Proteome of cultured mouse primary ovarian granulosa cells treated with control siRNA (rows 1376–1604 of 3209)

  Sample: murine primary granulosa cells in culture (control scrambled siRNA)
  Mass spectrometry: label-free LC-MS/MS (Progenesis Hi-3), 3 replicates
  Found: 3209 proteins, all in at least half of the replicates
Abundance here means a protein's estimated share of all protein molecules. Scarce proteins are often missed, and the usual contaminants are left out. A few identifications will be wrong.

| Rank | Gene | Accession | Share (ppm) |
| --- | --- | --- | --- |
| 1376 | H2az2 | Q3THW5 | 95 |
| 1377 | Ppp6r3 | Q922D4 | 95 |
| 1378 | Ctsa | P16675 | 95 |
| 1379 | Pak2 | Q8CIN4 | 95 |
| 1380 | Pgrmc2 | Q80UU9 | 95 |
| 1381 | Shroom3 | Q9QXN0 | 95 |
| 1382 | Eno3 | P21550 | 95 |
| 1383 | Dcakd | Q8BHC4 | 95 |
| 1384 | Nqo2 | Q9JI75 | 95 |
| 1385 | Golph3 | Q9CRA5 | 94 |
| 1386 | Tmed4 | Q8R1V4 | 94 |
| 1387 | Syne2 | Q6ZWQ0 | 94 |
| 1388 | Actr1b | Q8R5C5 | 94 |
| 1389 | Rnps1 | Q99M28 | 94 |
| 1390 | Pbxip1 | Q3TVI8 | 94 |
| 1391 | Asah1 | Q9WV54 | 94 |
| 1392 | Abcf1 | Q6P542 | 94 |
| 1393 | Ndufa13 | Q9ERS2 | 94 |
| 1394 | Pofut2 | Q8VHI3 | 93 |
| 1395 | Gps1 | Q99LD4 | 93 |
| 1396 | Pygl | Q9ET01 | 93 |
| 1397 | Kif2a | P28740 | 93 |
| 1398 | Dync1li2 | Q6PDL0 | 93 |
| 1399 | Pld3 | O35405 | 93 |
| 1400 | Nherf1 | P70441 | 93 |
| 1401 | Dnajc10 | Q9DC23 | 93 |
| 1402 | Bag6 | Q9Z1R2 | 92 |
| 1403 | Sigmar1 | O55242 | 92 |
| 1404 | Ctps2 | P70303 | 92 |
| 1405 | Exosc6 | Q8BTW3 | 92 |
| 1406 | Lamb1 | P02469 | 92 |
| 1407 | Clic4 | Q9QYB1 | 92 |
| 1408 | Fbl | P35550 | 91 |
| 1409 | Opa3/Pithd1 | Q505D7 | 91 |
| 1410 | Rheb/Abcc3 | Q921J2 | 91 |
| 1411 | Iah1 | Q9DB29 | 91 |
| 1412 | Lxn | P70202 | 91 |
| 1413 | Lnpep | Q8C129 | 90 |
| 1414 | Nudcd2 | Q9CQ48 | 90 |
| 1415 | Glg1 | Q61543 | 89 |
| 1416 | Acp6 | Q8BP40 | 89 |
| 1417 | Cad | B2RQC6 | 89 |
| 1418 | Fam98b | Q80VD1 | 89 |
| 1419 | Ppp2r1b | Q7TNP2 | 89 |
| 1420 | Ptpn23 | Q6PB44 | 89 |
| 1421 | Aimp1 | P31230 | 89 |
| 1422 | Kank2 | Q8BX02 | 89 |
| 1423 | Strn3 | Q9ERG2 | 89 |
| 1424 | Mcts1 | Q9DB27 | 89 |
| 1425 | Lamtor3 | O88653 | 88 |
| 1426 | Tpp2 | Q64514 | 88 |
| 1427 | Adpgk | Q8VDL4 | 88 |
| 1428 | Slc50a1 | Q9CXK4 | 88 |
| 1429 | Idh3g | P70404 | 88 |
| 1430 | Luc7l3 | Q5SUF2 | 88 |
| 1431 | Sri | Q6P069 | 88 |
| 1432 | Nup107 | Q8BH74 | 88 |
| 1433 | Rnf14 | Q9JI90 | 88 |
| 1434 | Tbcel | Q8C5W3 | 88 |
| 1435 | Zc3h15 | Q3TIV5 | 88 |
| 1436 | Ap2s1 | P62743 | 88 |
| 1437 | Farsb | Q9WUA2 | 88 |
| 1438 | Washc2 | Q6PGL7 | 88 |
| 1439 | Vps26a | P40336 | 87 |
| 1440 | Ptcd3 | Q14C51 | 87 |
| 1441 | Bclaf1 | Q8K019 | 87 |
| 1442 | Dazap1 | Q9JII5 | 87 |
| 1443 | Atad1 | Q9D5T0 | 87 |
| 1444 | Aacs | Q9D2R0 | 87 |
| 1445 | Rcc1 | Q8VE37 | 87 |
| 1446 | Mcm7 | Q61881 | 87 |
| 1447 | Ctbp1 | O88712 | 87 |
| 1448 | Mical1 | Q8VDP3 | 87 |
| 1449 | Nop56 | Q9D6Z1 | 87 |
| 1450 | Ndufa5 | Q9CPP6 | 87 |
| 1451 | Thbs1 | P35441 | 86 |
| 1452 | Snrpg | P62309 | 86 |
| 1453 | Mpc2 | Q9D023 | 86 |
| 1454 | Hk3 | Q3TRM8 | 86 |
| 1455 | Fhl2 | O70433 | 86 |
| 1456 | Pawr | Q925B0 | 86 |
| 1457 | Lpcat3 | Q91V01 | 86 |
| 1458 | Mydgf | Q9CPT4 | 86 |
| 1459 | Bcat2 | O35855 | 86 |
| 1460 | Mapre3 | Q6PER3 | 86 |
| 1461 | Sel1l | Q9Z2G6 | 85 |
| 1462 | Akr1b7 | P21300 | 85 |
| 1463 | Tm9sf2 | P58021 | 85 |
| 1464 | Emc2 | Q9CRD2 | 85 |
| 1465 | Chordc1 | Q9D1P4 | 85 |
| 1466 | Uba5 | Q8VE47 | 85 |
| 1467 | Ndufs1 | Q91VD9 | 85 |
| 1468 | Mtnd5 | P03921 | 85 |
| 1469 | Ndufa7 | Q9Z1P6 | 85 |
| 1470 | Pip4k2a | O70172 | 85 |
| 1471 | Cdipt | Q8VDP6 | 85 |
| 1472 | Erlin2 | Q8BFZ9 | 84 |
| 1473 | Mtarc2 | Q922Q1 | 84 |
| 1474 | Ppme1 | Q8BVQ5 | 84 |
| 1475 | Arl8b | Q9CQW2 | 84 |
| 1476 | Hccs | P53702 | 84 |
| 1477 | Vps16 | Q920Q4 | 84 |
| 1478 | Lypla1 | P97823 | 84 |
| 1479 | Gatd3 | Q9D172 | 84 |
| 1480 | Cdk2/Lck | P97377 | 84 |
| 1481 | Map2k4 | P47809 | 84 |
| 1482 | Sgta | Q8BJU0 | 84 |
| 1483 | Bzw2 | Q2L4X1 | 84 |
| 1484 | Fam136a | Q9CR98 | 83 |
| 1485 | Gdpd1 | Q9CRY7 | 83 |
| 1486 | Sntb2 | Q61235 | 83 |
| 1487 | Cyfip1 | Q7TMB8 | 83 |
| 1488 | Sorbs2 | Q3UTJ2 | 83 |
| 1489 | Hmga1 | P17095 | 83 |
| 1490 | Rab5b | P61021 | 83 |
| 1491 | Anxa11 | P97384 | 83 |
| 1492 | Edf1 | Q9JMG1 | 83 |
| 1493 | Atxn10 | P28658 | 83 |
| 1494 | Cdc16 | Q8R349 | 83 |
| 1495 | Cops7a | Q9CZ04 | 83 |
| 1496 | Hsd17b11 | Q9EQ06 | 83 |
| 1497 | Asph | Q8BSY0 | 82 |
| 1498 | Renbp | P82343 | 82 |
| 1499 | Rbms2 | Q8VC70 | 82 |
| 1500 | Kpna3 | O35344 | 82 |
| 1501 | Wfs1 | P56695 | 82 |
| 1502 | Ap3d1 | O54774 | 82 |
| 1503 | Uba3 | Q8C878 | 82 |
| 1504 | Crtap | Q9CYD3 | 82 |
| 1505 | Poglut2 | Q9JHP7 | 82 |
| 1506 | Uap1l1 | Q3TW96 | 82 |
| 1507 | Vps26b | Q8C0E2 | 82 |
| 1508 | Bag1 | Q60739 | 81 |
| 1509 | Mogs | Q80UM7 | 81 |
| 1510 | Hspb7 | P35385 | 81 |
| 1511 | Ctnna2 | Q61301 | 81 |
| 1512 | Degs1 | O09005 | 81 |
| 1513 | Macf1 | Q9QXZ0 | 81 |
| 1514 | Tmed3 | Q78IS1 | 81 |
| 1515 | Mrpl12 | Q9DB15 | 81 |
| 1516 | Drg1 | P32233 | 81 |
| 1517 | Snx12 | O70493 | 81 |
| 1518 | Hook3 | Q8BUK6 | 81 |
| 1519 | Plcb3 | P51432 | 81 |
| 1520 | Sun2 | Q8BJS4 | 81 |
| 1521 | Tm9sf3 | Q9ET30 | 80 |
| 1522 | Srsf10 | Q9R0U0 | 80 |
| 1523 | Psmb8 | P28063 | 80 |
| 1524 | Puf60 | Q3UEB3 | 80 |
| 1525 | Stt3b | Q3TDQ1 | 80 |
| 1526 | Eef1e1 | Q9D1M4 | 80 |
| 1527 | Shoc2 | O88520 | 80 |
| 1528 | Atp2a3 | Q64518 | 80 |
| 1529 | Letm1 | Q9Z2I0 | 80 |
| 1530 | Pitpnb | P53811 | 79 |
| 1531 | Ppp1ca | P62137 | 79 |
| 1532 | Ndufb11 | O09111 | 79 |
| 1533 | Wdr43 | Q6ZQL4 | 79 |
| 1534 | Hspa13 | Q8BM72 | 79 |
| 1535 | Lsm3 | P62311 | 79 |
| 1536 | Amfr | Q9R049 | 79 |
| 1537 | Ccar2 | Q8VDP4 | 79 |
| 1538 | Hikeshi | Q9DD02 | 79 |
| 1539 | Ubl7 | Q91W67 | 79 |
| 1540 | Nelfa | Q8BG30 | 79 |
| 1541 | Tubg1 | P83887 | 79 |
| 1542 | Chmp3 | Q9CQ10 | 79 |
| 1543 | Pigk | Q9CXY9 | 78 |
| 1544 | Txn2 | P97493 | 78 |
| 1545 | Dek | Q7TNV0 | 78 |
| 1546 | Mtrex | Q9CZU3 | 78 |
| 1547 | Fhl3 | Q9R059 | 78 |
| 1548 | Sf3a3 | Q9D554 | 78 |
| 1549 | Nt5c2 | Q3V1L4 | 78 |
| 1550 | Adsl | P54822 | 78 |
| 1551 | Grwd1 | Q810D6 | 78 |
| 1552 | Akr7a2 | Q8CG76 | 77 |
| 1553 | Blvra | Q9CY64 | 77 |
| 1554 | Prps1 | Q9D7G0 | 77 |
| 1555 | Myadm | O35682 | 77 |
| 1556 | Nup58 | Q8R332 | 77 |
| 1557 | Larp4 | Q8BWW4 | 77 |
| 1558 | Rragb | Q6NTA4 | 77 |
| 1559 | Ascc3 | E9PZJ8 | 77 |
| 1560 | Nnt | Q61941 | 77 |
| 1561 | Lta4h | P24527 | 76 |
| 1562 | Rhog | P84096 | 76 |
| 1563 | Ubfd1 | Q78JW9 | 76 |
| 1564 | Septin6 | Q9R1T4 | 76 |
| 1565 | Denr | Q9CQJ6 | 76 |
| 1566 | Pdcd10 | Q8VE70 | 76 |
| 1567 | Nras | P08556 | 76 |
| 1568 | Spcs3 | Q9D365 | 76 |
| 1569 | Swap70 | Q6A028 | 76 |
| 1570 | Cops6 | O88545 | 76 |
| 1571 | Mettl26 | Q9DCS2 | 76 |
| 1572 | Stk26 | Q99JT2 | 76 |
| 1573 | Lrrc58 | Q3UGP9 | 76 |
| 1574 | Gga1 | Q8R0H9 | 75 |
| 1575 | Camk2d | Q6PHZ2 | 75 |
| 1576 | Sptlc2 | P97363 | 75 |
| 1577 | Isoc1 | Q91V64 | 75 |
| 1578 | Atp6v1c1 | Q9Z1G3 | 75 |
| 1579 | Tmem33 | Q9CR67 | 75 |
| 1580 | Ddrgk1 | Q80WW9 | 75 |
| 1581 | Entpd5 | Q9WUZ9 | 75 |
| 1582 | Scamp3 | O35609 | 75 |
| 1583 | Gsk3b | Q9WV60 | 75 |
| 1584 | Smarcc1 | P97496 | 75 |
| 1585 | Ebp | P70245 | 75 |
| 1586 | Wdr12 | Q9JJA4 | 75 |
| 1587 | Memo1 | Q91VH6 | 75 |
| 1588 | Ufd1 | P70362 | 74 |
| 1589 | Atp6v1g1 | Q9CR51 | 74 |
| 1590 | Eif5b | Q05D44 | 74 |
| 1591 | Thrap3 | Q569Z6 | 74 |
| 1592 | Pon3 | Q62087 | 74 |
| 1593 | Bdh1 | Q80XN0 | 74 |
| 1594 | Ndufv2 | Q9D6J6 | 74 |
| 1595 | Cirbp | P60824 | 74 |
| 1596 | Rsl1d1 | Q8BVY0 | 74 |
| 1597 | Luc7l | Q9CYI4 | 74 |
| 1598 | Mapk14 | P47811 | 74 |
| 1599 | Ccdc22 | Q9JIG7 | 73 |
| 1600 | Pcmt1 | P23506 | 73 |
| 1601 | Nipsnap1 | O55125 | 73 |
| 1602 | Pfas | Q5SUR0 | 73 |
| 1603 | Ppfibp1 | Q8C8U0 | 73 |
| 1604 | Ppm1g | Q61074 | 73 |